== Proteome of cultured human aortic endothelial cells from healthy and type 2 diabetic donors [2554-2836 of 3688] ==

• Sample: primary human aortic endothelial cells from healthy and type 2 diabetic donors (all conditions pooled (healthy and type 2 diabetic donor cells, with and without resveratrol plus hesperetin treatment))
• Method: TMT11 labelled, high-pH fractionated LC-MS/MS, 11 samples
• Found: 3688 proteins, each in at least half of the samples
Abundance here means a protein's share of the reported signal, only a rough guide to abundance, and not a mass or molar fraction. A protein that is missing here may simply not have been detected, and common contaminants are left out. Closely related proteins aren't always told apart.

Hepatoma-derived growth factor-related protein 3 (HDGFL3) [Q9Y3E1]: 20 ppm; RING finger protein 214 (RNF214) [Q8ND24]: 20 ppm; L-aminoadipate-semialdehyde dehydrogenase-phosphopantetheinyl transferase (AASDHPPT) [Q9NRN7]: 20 ppm; SR-related and CTD-associated factor 4 (SCAF4) [O95104]: 20 ppm; COMM domain-containing protein 4 (COMMD4) [Q9H0A8]: 20 ppm; Protein OS-9 (OS9) [Q13438]: 20 ppm; Sepiapterin reductase (SPR) [P35270]: 20 ppm; Nucleoporin NUP35 (NUP35) [Q8NFH5]: 20 ppm; Cdc42-interacting protein 4 (TRIP10) [Q15642]: 20 ppm; Ral GTPase-activating protein subunit beta (RALGAPB) [Q86X10]: 20 ppm; Small COPII coat GTPase SAR1B (SAR1B) [Q9Y6B6]: 20 ppm; Glutamate-rich WD repeat-containing protein 1 (GRWD1) [Q9BQ67]: 20 ppm; Nucleolar complex protein 2 homolog (NOC2L) [Q9Y3T9]: 20 ppm; FMR1-interacting protein NUFIP2 (NUFIP2) [Q7Z417]: 20 ppm; Thymidine kinase 2, mitochondrial (TK2) [O00142]: 20 ppm.
Serine/threonine-protein phosphatase 2A catalytic subunit beta isoform (PPP2CB) [P62714]: 20 ppm; Translation initiation factor IF-2, mitochondrial (MTIF2) [P46199]: 20 ppm; Serine/threonine-protein kinase 24 (STK24) [Q9Y6E0]: 20 ppm; Cytotoxic granule associated RNA binding protein TIA1 (TIA1) [P31483]: 20 ppm; Enoyl-[acyl-carrier-protein] reductase, mitochondrial (MECR) [Q9BV79]: 20 ppm; Hydroxyacylglutathione hydrolase, mitochondrial (HAGH) [Q16775]: 20 ppm; Peptidyl-tRNA hydrolase 2, mitochondrial (PTRH2) [Q9Y3E5]: 20 ppm; Serine protease HTRA2, mitochondrial (HTRA2) [O43464]: 20 ppm; E3 ubiquitin-protein ligase CBL (CBL) [P22681]: 20 ppm; Na(+)/H(+) exchange regulatory cofactor NHE-RF1 (NHERF1) [O14745]: 20 ppm; DNA-directed RNA polymerases I, II, and III subunit RPABC3 (POLR2H) [P52434]: 20 ppm; Arpin (ARPIN) [Q7Z6K5]: 20 ppm; Nicotinate phosphoribosyltransferase (NAPRT) [Q6XQN6]: 20 ppm; ARF GTPase-activating protein GIT1 (GIT1) [Q9Y2X7]: 20 ppm; Collagen alpha-1(IV) chain (COL4A1/COL4A5) [P02462]: 20 ppm.
V-type proton ATPase 116 kDa subunit a 1 (ATP6V0A1) [Q93050]: 20 ppm; Ran-binding protein 3 (RANBP3) [Q9H6Z4]: 20 ppm; Proteasome subunit beta type-10 (PSMB10) [P40306]: 20 ppm; Histone deacetylase 2 (HDAC2) [Q92769]: 20 ppm; Small integral membrane protein 12 (SMIM12) [Q96EX1]: 20 ppm; WW domain-binding protein 2 (WBP2) [Q969T9]: 20 ppm; Tetraspanin-4 (TSPAN4) [O14817]: 20 ppm; Tetraspanin-14 (TSPAN14) [Q8NG11]: 19 ppm; C-X-C chemokine receptor type 4 (CXCR4) [P61073]: 19 ppm; DENN domain-containing protein 4C (DENND4C) [Q5VZ89]: 19 ppm; Triokinase/FMN cyclase (TKFC) [Q3LXA3]: 19 ppm; EKC/KEOPS complex subunit TP53RK (TP53RK) [Q96S44]: 19 ppm; E3 ubiquitin-protein ligase CHIP (STUB1) [Q9UNE7]: 19 ppm; Large ribosomal subunit protein bL19m (MRPL19) [P49406]: 19 ppm; Oxysterol-binding protein-related protein 8 (OSBPL8) [Q9BZF1]: 19 ppm.
Intersectin-1 (ITSN1) [Q15811]: 19 ppm; Alpha-aminoadipic semialdehyde synthase, mitochondrial (AASS) [Q9UDR5]: 19 ppm; Zinc finger CCCH domain-containing protein 4 (ZC3H4) [Q9UPT8]: 19 ppm; Protein PRRC2A (PRRC2A) [P48634]: 19 ppm; PHD finger-like domain-containing protein 5A (PHF5A) [Q7RTV0]: 19 ppm; Midkine (MDK) [P21741]: 19 ppm; Transcription and mRNA export factor ENY2 (ENY2) [Q9NPA8]: 19 ppm; SH3 domain-containing protein 19 (SH3D19) [Q5HYK7]: 19 ppm; Ras-related protein Rab-12 (RAB12) [Q6IQ22]: 19 ppm; Transcription factor 4 (TCF4) [P15884]: 19 ppm; DCN1-like protein 1 (DCUN1D1) [Q96GG9]: 19 ppm; Glutaredoxin-1 (GLRX) [P35754]: 19 ppm; Phospholipid phosphatase 1 (PLPP1) [O14494]: 19 ppm; Optic atrophy 3 protein (OPA3) [Q9H6K4]: 19 ppm; Myelin expression factor 2 (MYEF2) [Q9P2K5]: 19 ppm.
Mitochondrial import receptor subunit TOM34 (TOMM34) [Q15785]: 19 ppm; SRSF protein kinase 2 (SRPK2/SRPK3) [P78362]: 19 ppm; E3 ubiquitin-protein ligase HECW2 (HECW2) [Q9P2P5]: 19 ppm; Nucleoporin Nup37 (NUP37) [Q8NFH4]: 19 ppm; Junctional cadherin 5-associated protein (JCAD) [Q9P266]: 19 ppm; Vesicle transport through interaction with t-SNAREs homolog 1B (VTI1B) [Q9UEU0]: 19 ppm; Leucine-rich repeat flightless-interacting protein 2 (LRRFIP2) [Q9Y608]: 19 ppm; Ubiquitin carboxyl-terminal hydrolase 39 (USP39) [Q53GS9]: 19 ppm; Protein 4.1 (EPB41) [P11171]: 19 ppm; DISP complex protein LRCH3 (LRCH3) [Q96II8]: 19 ppm; FAS-associated factor 1 (FAF1) [Q9UNN5]: 19 ppm; Golgi-associated PDZ and coiled-coil motif-containing protein (GOPC) [Q9HD26]: 19 ppm; Mitotic spindle assembly checkpoint protein MAD1 (MAD1L1) [Q9Y6D9]: 19 ppm; Protocadherin-16 (DCHS1) [Q96JQ0]: 19 ppm; Dipeptidyl peptidase 2 (DPP7) [Q9UHL4]: 19 ppm.
Protein HEXIM1 (HEXIM1) [O94992]: 19 ppm; Integrin-linked kinase-associated serine/threonine phosphatase 2C (ILKAP) [Q9H0C8]: 19 ppm; Galectin-9 (LGALS9/LGALS9B/LGALS9C) [O00182]: 18 ppm; Protein MGARP (MGARP) [Q8TDB4]: 18 ppm; Ras-associated and pleckstrin homology domains-containing protein 1 (RAPH1) [Q70E73]: 18 ppm; Ubiquinol-cytochrome c reductase complex assembly factor 2 (UQCC2) [Q9BRT2]: 18 ppm; Regulator of chromosome condensation (RCC1) [P18754]: 18 ppm; Interstitial collagenase (MMP1) [P03956]: 18 ppm; Myocardin-related transcription factor B (MRTFB) [Q9ULH7]: 18 ppm; Cytosolic phospholipase A2 gamma (PLA2G4C) [Q9UP65]: 18 ppm; Ras GTPase-activating protein 3 (RASA3) [Q14644]: 18 ppm; Supervillin (SVIL) [O95425]: 18 ppm; Probable cysteine--tRNA ligase, mitochondrial (CARS2) [Q9HA77]: 18 ppm; Protein Red (IK) [Q13123]: 18 ppm; Protein sel-1 homolog 1 (SEL1L) [Q9UBV2]: 18 ppm.
Exocyst complex component 6 (EXOC6) [Q8TAG9]: 18 ppm; Dynein axonemal heavy chain 17 (DNAH17) [Q9UFH2]: 18 ppm; Microtubule-associated protein 1 light chain 3 beta (MAP1LC3B/MAP1LC3B2/MAP1LC3A) [Q9GZQ8]: 18 ppm; Tubulin-specific chaperone C (TBCC) [Q15814]: 18 ppm; Angio-associated migratory cell protein (AAMP) [Q13685]: 18 ppm; 72 kDa type IV collagenase (MMP2) [P08253]: 18 ppm; Spermatid perinuclear RNA-binding protein (STRBP) [Q96SI9]: 18 ppm; Protein cholesin (CHLSN) [Q9BRJ6]: 18 ppm; MICOS complex subunit MIC13 (MICOS13) [Q5XKP0]: 17 ppm; Stromal cell-derived factor 2 (SDF2) [Q99470]: 17 ppm; Dynein light chain Tctex-type 1 (DYNLT1) [P63172]: 17 ppm; Tubulinyl-Tyr carboxypeptidase 1 (VASH1) [Q7L8A9]: 17 ppm; Lymphatic vessel endothelial hyaluronic acid receptor 1 (LYVE1) [Q9Y5Y7]: 17 ppm; Helicase MOV-10 (MOV10) [Q9HCE1]: 17 ppm; Protein THEM6 (THEM6) [Q8WUY1]: 17 ppm.
Replication factor C subunit 2 (RFC2) [P35250]: 17 ppm; Large ribosomal subunit protein mL41 (MRPL41) [Q8IXM3]: 17 ppm; Putative 3-phosphoinositide-dependent protein kinase 2 (PDPK2P/PDPK1) [Q6A1A2]: 17 ppm; Mini-chromosome maintenance complex-binding protein (MCMBP) [Q9BTE3]: 17 ppm; RWD domain-containing protein 1 (RWDD1) [Q9H446]: 17 ppm; Glutaredoxin-related protein 5, mitochondrial (GLRX5) [Q86SX6]: 17 ppm; Dehydrogenase/reductase SDR family member 7 (DHRS7) [Q9Y394]: 17 ppm; U6 snRNA-associated Sm-like protein LSm3 (LSM3) [P62310]: 17 ppm; Proteasome inhibitor PI31 subunit (PSMF1) [Q92530]: 17 ppm; Haloacid dehalogenase-like hydrolase domain-containing 5 (HDHD5) [Q9BXW7]: 17 ppm; Mitochondrial 2-oxoglutarate/malate carrier protein (SLC25A11) [Q02978]: 17 ppm; [F-actin]-monooxygenase MICAL1 (MICAL1) [Q8TDZ2]: 17 ppm; Platelet-activating factor acetylhydrolase IB subunit alpha1 (PAFAH1B3) [Q15102]: 17 ppm; Parafibromin (CDC73) [Q6P1J9]: 17 ppm; Phospholipid-transporting ATPase IG (ATP11C) [Q8NB49]: 17 ppm.
Large ribosomal subunit protein mL65 (MRPS30) [Q9NP92]: 17 ppm; Protein disulfide isomerase CRELD2 (CRELD2) [Q6UXH1]: 17 ppm; Regulator of cell cycle RGCC (RGCC) [Q9H4X1]: 17 ppm; Syntaxin-binding protein 1 (STXBP1) [P61764]: 17 ppm; Alpha-N-acetylglucosaminidase (NAGLU) [P54802]: 17 ppm; Sorting nexin-27 (SNX27) [Q96L92]: 17 ppm; Glycine cleavage system H protein, mitochondrial (GCSH) [P23434]: 17 ppm; Small ribosomal subunit protein mS25 (MRPS25) [P82663]: 17 ppm; Ribose-5-phosphate isomerase (RPIA) [P49247]: 17 ppm; Craniofacial development protein 1 (CFDP1) [Q9UEE9]: 17 ppm; Multidrug resistance-associated protein 1 (ABCC1) [P33527]: 17 ppm; Golgi to ER traffic protein 4 homolog (GET4) [Q7L5D6]: 17 ppm; Protein kish-A (TMEM167A) [Q8TBQ9]: 17 ppm; SWI/SNF-related matrix-associated actin-dependent regulator of chromatin subfamily A member 5 (SMARCA5) [O60264]: 17 ppm; Periodic tryptophan protein 1 homolog (PWP1) [Q13610]: 17 ppm.
Sorting nexin-7 (SNX7) [Q9UNH6]: 17 ppm; La-related protein 7 (LARP7) [Q4G0J3]: 16 ppm; Hsp70-binding protein 1 (HSPBP1) [Q9NZL4]: 16 ppm; Serine/threonine-protein kinase VRK1 (VRK1) [Q99986]: 16 ppm; Splicing factor 45 (RBM17) [Q96I25]: 16 ppm; PDZ and LIM domain protein 3 (PDLIM3) [Q53GG5]: 16 ppm; Phosphoinositide 3-kinase regulatory subunit 4 (PIK3R4) [Q99570]: 16 ppm; Vacuolar protein sorting-associated protein 8 homolog (VPS8) [Q8N3P4]: 16 ppm; N-terminal Xaa-Pro-Lys N-methyltransferase 1 (NTMT1) [Q9BV86]: 16 ppm; Alpha- and gamma-adaptin-binding protein p34 (AAGAB) [Q6PD74]: 16 ppm; Nuclear pore complex protein Nup107 (NUP107) [P57740]: 16 ppm; HLA class I histocompatibility antigen, C alpha chain (HLA-C) [P10321]: 16 ppm; Eukaryotic translation initiation factor 4E-binding protein 1 (EIF4EBP1) [Q13541]: 16 ppm; Nucleoporin Nup43 (NUP43) [Q8NFH3]: 16 ppm; Immunoglobulin-binding protein 1 (IGBP1) [P78318]: 16 ppm.
WD repeat domain phosphoinositide-interacting protein 2 (WIPI2) [Q9Y4P8]: 16 ppm; Selenocysteine-specific elongation factor (EEFSEC) [P57772]: 16 ppm; Serine/threonine-protein phosphatase 2A 56 kDa regulatory subunit delta isoform (PPP2R5D) [Q14738]: 16 ppm; Receptor-interacting serine/threonine-protein kinase 1 (RIPK1) [Q13546]: 16 ppm; Ubiquitin carboxyl-terminal hydrolase 24 (USP24) [Q9UPU5]: 16 ppm; Polyadenylate-binding protein-interacting protein 2 (PAIP2) [Q9BPZ3]: 16 ppm; Bis(5'-nucleosyl)-tetraphosphatase [asymmetrical] (NUDT2) [P50583]: 16 ppm; Dipeptidyl peptidase 1 (CTSC) [P53634]: 16 ppm; CTP synthase 2 (CTPS2) [Q9NRF8]: 16 ppm; Integral membrane protein 2B (ITM2B) [Q9Y287]: 16 ppm; Large ribosomal subunit protein uL15m (MRPL15) [Q9P015]: 16 ppm; DNA-directed RNA polymerase II subunit RPB3 (POLR2C) [P19387]: 16 ppm; AMP deaminase 2 (AMPD2) [Q01433]: 16 ppm; Protocadherin-12 (PCDH12) [Q9NPG4]: 16 ppm; Exosome RNA helicase MTR4 (MTREX) [P42285]: 16 ppm.
Ras-related protein Rab-23 (RAB23) [Q9ULC3]: 16 ppm; Transmembrane and coiled-coil domain protein 3 (TMCC3) [Q9ULS5]: 16 ppm; Ubiquinone biosynthesis protein COQ9, mitochondrial (COQ9) [O75208]: 16 ppm; Vacuolar protein-sorting-associated protein 25 (VPS25) [Q9BRG1]: 16 ppm; E3 ubiquitin-protein ligase UHRF2 (UHRF2) [Q96PU4]: 16 ppm; Triple functional domain protein (TRIO) [O75962]: 16 ppm; Bromodomain-containing protein 4 (BRD4) [O60885]: 16 ppm; Large ribosomal subunit protein mL43 (MRPL43) [Q8N983]: 16 ppm; Holocytochrome c-type synthase (HCCS) [P53701]: 16 ppm; Translational activator of cytochrome c oxidase 1 (TACO1) [Q9BSH4]: 16 ppm; Tensin-1 (TNS1) [Q9HBL0]: 16 ppm; BRISC and BRCA1-A complex member 1 (BABAM1) [Q9NWV8]: 16 ppm; Activating signal cointegrator 1 complex subunit 1 (ASCC1) [Q8N9N2]: 16 ppm; CCA tRNA nucleotidyltransferase 1, mitochondrial (TRNT1) [Q96Q11]: 16 ppm; Poly(A) RNA polymerase, mitochondrial (MTPAP) [Q9NVV4]: 16 ppm.
Histone-lysine N-methyltransferase SETD7 (SETD7) [Q8WTS6]: 16 ppm; Replication termination factor 2 (RTF2) [Q9BY42]: 16 ppm; FAST kinase domain-containing protein 4 (TBRG4) [Q969Z0]: 16 ppm; Copine-2 (CPNE2) [Q96FN4]: 16 ppm; Basal cell adhesion molecule (BCAM) [P50895]: 15 ppm; Pleiotropic regulator 1 (PLRG1) [O43660]: 15 ppm; Acylphosphatase-1 (ACYP1) [P07311]: 15 ppm; Deoxynucleoside triphosphate triphosphohydrolase SAMHD1 (SAMHD1) [Q9Y3Z3]: 15 ppm; Ras-related protein Rab-22A (RAB22A/RAB31) [Q9UL26]: 15 ppm; Tubulin-specific chaperone E (TBCE) [Q15813]: 15 ppm; FYVE, RhoGEF and PH domain-containing protein 4 (FGD4) [Q96M96]: 15 ppm; Protein SON (SON) [P18583]: 15 ppm; Prostamide/prostaglandin F synthase (PRXL2B) [Q8TBF2]: 15 ppm; ATP-dependent RNA helicase SUPV3L1, mitochondrial (SUPV3L1) [Q8IYB8]: 15 ppm; Putative E3 ubiquitin-protein ligase UBR7 (UBR7) [Q8N806]: 15 ppm.
Unconventional myosin-Ib (MYO1B) [O43795]: 15 ppm; FHF complex subunit HOOK interacting protein 2A (FHIP2A) [Q5W0V3]: 15 ppm; TBC1 domain family member 5 (TBC1D5) [Q92609]: 15 ppm; RNA cytidine acetyltransferase (NAT10) [Q9H0A0]: 15 ppm; Gap junction alpha-1 protein (GJA1) [P17302]: 15 ppm; RalBP1-associated Eps domain-containing protein 1 (REPS1) [Q96D71]: 15 ppm; Cytoplasmic 60S subunit biogenesis factor ZNF622 (ZNF622) [Q969S3]: 15 ppm; NADH dehydrogenase [ubiquinone] 1 alpha subcomplex subunit 5 (NDUFA5) [Q16718]: 15 ppm; 7SK snRNA methylphosphate capping enzyme (MEPCE) [Q7L2J0]: 15 ppm; Elongin-A (ELOA) [Q14241]: 15 ppm; Cytochrome c oxidase subunit 6B1 (COX6B1) [P14854]: 15 ppm; Neurobeachin-like protein 2 (NBEAL2) [Q6ZNJ1]: 15 ppm; Arfaptin-1 (ARFIP1) [P53367]: 15 ppm; Glutathione peroxidase 7 (GPX7) [Q96SL4]: 15 ppm; Retinol dehydrogenase 14 (RDH14) [Q9HBH5]: 15 ppm.
Neudesin (NENF) [Q9UMX5]: 15 ppm; Inositol polyphosphate 5-phosphatase K (INPP5K) [Q9BT40]: 15 ppm; Nuclear inhibitor of protein phosphatase 1 (PPP1R8) [Q12972]: 15 ppm; G-patch domain and KOW motifs-containing protein (GPKOW) [Q92917]: 15 ppm; Tetraspanin-6 (TSPAN6) [O43657]: 15 ppm; Semaphorin-6B (SEMA6B) [Q9H3T3]: 15 ppm; Transforming growth factor beta-1-induced transcript 1 protein (TGFB1I1) [O43294]: 15 ppm; Sigma intracellular receptor 2 (TMEM97) [Q5BJF2]: 15 ppm; Pyridoxine-5'-phosphate oxidase (PNPO) [Q9NVS9]: 15 ppm; Synapse-associated protein 1 (SYAP1) [Q96A49]: 15 ppm; Probable bifunctional dTTP/UTP pyrophosphatase/methyltransferase protein (ASMTL) [O95671]: 15 ppm; Negative elongation factor C/D (NELFCD) [Q8IXH7]: 15 ppm; Ubiquitin-protein ligase E3C (UBE3C) [Q15386]: 15 ppm; Delta-aminolevulinic acid dehydratase (ALAD) [P13716]: 15 ppm; Small ribosomal subunit protein mS33 (MRPS33) [Q9Y291]: 15 ppm.
Myeloid-associated differentiation marker (MYADM) [Q96S97]: 15 ppm; Major facilitator superfamily domain-containing protein 10 (MFSD10) [Q14728]: 15 ppm; PDZ and LIM domain protein 2 (PDLIM2) [Q96JY6]: 15 ppm; Receptor-type tyrosine-protein phosphatase epsilon (PTPRE) [P23469]: 15 ppm; General transcription and DNA repair factor IIH helicase/translocase subunit XPB (ERCC3) [P19447]: 15 ppm; Vesicle transport protein SEC20 (BNIP1) [Q12981]: 15 ppm; Lipopolysaccharide-responsive and beige-like anchor protein (LRBA) [P50851]: 15 ppm; Pumilio homolog 3 (PUM3) [Q15397]: 15 ppm; Pleckstrin homology-like domain family B member 2 (PHLDB2) [Q86SQ0]: 15 ppm; Ribosome biogenesis protein BMS1 homolog (BMS1) [Q14692]: 15 ppm; 2'-5'-oligoadenylate synthase 3 (OAS3) [Q9Y6K5]: 15 ppm; Myc box-dependent-interacting protein 1 (BIN1) [O00499]: 15 ppm; Phosphatidylinositol 4-kinase type 2-alpha (PI4K2A) [Q9BTU6]: 15 ppm; Sterol O-acyltransferase 1 (SOAT1) [P35610]: 14 ppm; Large ribosomal subunit protein mL53 (MRPL53) [Q96EL3]: 14 ppm.
MOB kinase activator 3A (MOB3A) [Q96BX8]: 14 ppm; Myosin light chain kinase, smooth muscle (MYLK) [Q15746]: 14 ppm; Thioredoxin-related transmembrane protein 2 (TMX2) [Q9Y320]: 14 ppm; Eukaryotic translation initiation factor 4E type 2 (EIF4E2) [O60573]: 14 ppm; Serine incorporator 1 (SERINC1) [Q9NRX5]: 14 ppm; Maestro heat-like repeat-containing protein family member 1 (MROH1) [Q8NDA8]: 14 ppm; Squalene monooxygenase (SQLE) [Q14534]: 14 ppm; Bisphosphoglycerate mutase (BPGM) [P07738]: 14 ppm; SEC14-like protein 2 (SEC14L2) [O76054]: 14 ppm; Myotubularin-related protein 12 (MTMR12) [Q9C0I1]: 14 ppm; Pumilio homolog 1 (PUM1) [Q14671]: 14 ppm; Thymidine kinase, cytosolic (TK1) [P04183]: 14 ppm; BH3-interacting domain death agonist (BID) [P55957]: 14 ppm; Phosphatidylinositol 5-phosphate 4-kinase type-2 alpha (PIP4K2A) [P48426]: 14 ppm; MTOR-associated protein MEAK7 (MEAK7) [Q6P9B6]: 14 ppm.
Autophagy protein 5 (ATG5) [Q9H1Y0]: 14 ppm; Vacuolar fusion protein CCZ1 homolog (CCZ1/CCZ1B) [P86791]: 14 ppm; Carboxypeptidase D (CPD) [O75976]: 14 ppm; 2',5'-phosphodiesterase 12 (PDE12) [Q6L8Q7]: 14 ppm; Chondroitin sulfate glucuronyltransferase (CHPF2) [Q9P2E5]: 14 ppm; Tumor necrosis factor receptor superfamily member 5 (CD40) [P25942]: 14 ppm; Serine hydrolase RBBP9 (RBBP9) [O75884]: 14 ppm; Adrenodoxin, mitochondrial (FDX1) [P10109]: 14 ppm; 2-iminobutanoate/2-iminopropanoate deaminase (RIDA) [P52758]: 14 ppm; Glutathione S-transferase Mu 1 (GSTM1/GSTM4) [P09488]: 14 ppm; Transcription initiation factor IIE subunit beta (GTF2E2) [P29084]: 14 ppm; Splicing regulatory glutamine/lysine-rich protein 1 (SREK1) [Q8WXA9]: 14 ppm; Protein lin-7 homolog C (LIN7C) [Q9NUP9]: 14 ppm; Ribosome-recycling factor, mitochondrial (MRRF) [Q96E11]: 14 ppm; Antigen peptide transporter 1 (TAP1) [Q03518]: 14 ppm.
NADH dehydrogenase [ubiquinone] 1 alpha subcomplex subunit 13 (NDUFA13) [Q9P0J0]: 14 ppm; Serine incorporator 3 (SERINC3) [Q13530]: 14 ppm; ATP-dependent RNA helicase DDX24 (DDX24) [Q9GZR7]: 14 ppm; Cordon-bleu protein-like 1 (COBLL1) [Q53SF7]: 14 ppm; Casein kinase I isoform gamma-3 (CSNK1G3/CSNK1G1/CSNK1G2) [Q9Y6M4]: 13 ppm; Cytohesin-2 (CYTH2/CYTH3) [Q99418]: 13 ppm; Large ribosomal subunit protein mL40 (MRPL40) [Q9NQ50]: 13 ppm; N(6)-adenosine-methyltransferase catalytic subunit METTL3 (METTL3) [Q86U44]: 13 ppm; SHC-transforming protein 1 (SHC1) [P29353]: 13 ppm; Vacuolar protein sorting-associated protein 33B (VPS33B) [Q9H267]: 13 ppm; Torsin-1B (TOR1B) [O14657]: 13 ppm; E3 ubiquitin-protein ligase NEDD4-like (NEDD4L) [Q96PU5]: 13 ppm; Inosine triphosphate pyrophosphatase (ITPA) [Q9BY32]: 13 ppm.